**Octanoyltransferase (lipB), Pseudomonas putida**

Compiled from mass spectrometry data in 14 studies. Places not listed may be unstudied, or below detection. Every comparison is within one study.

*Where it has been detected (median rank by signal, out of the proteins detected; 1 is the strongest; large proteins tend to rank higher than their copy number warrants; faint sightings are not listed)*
cultured cells  no. 1200 of 2100 (13 studies, middle half 860 to 1300)

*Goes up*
24 h vs 8 h in deepwell plates, in Pseudomonas putida KT2440 engineered strain 2595: 2.6× (n=3)
48 h vs 8 h in deepwell plates, in Pseudomonas putida KT2440 engineered strain 2595: 3.5× (n=3)

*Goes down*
acetate vs glucose as carbon source, in Pseudomonas putida KT2440 wild-type strain cultures: 3.4× (n=3)
CRISPRi PP_0812+PP_0813+PP_1317 vs control strain, in Pseudomonas putida KT2440 CRISPRi strains engineered for isoprenol production: 1.9× (n=3)
acetate-evolved clone vs parental strain, both grown in 100 mM acetate, in genome-reduced Pseudomonas putida KT2440 SEM1.4 cells grown on acetate minimal medium: 7.1× (n=4)
gacA E197K and fabB L77P double mutant vs parental strain, both grown in 100 mM acetate, in genome-reduced Pseudomonas putida KT2440 SEM1.4 cells grown on acetate minimal medium: 3.7× (n=4)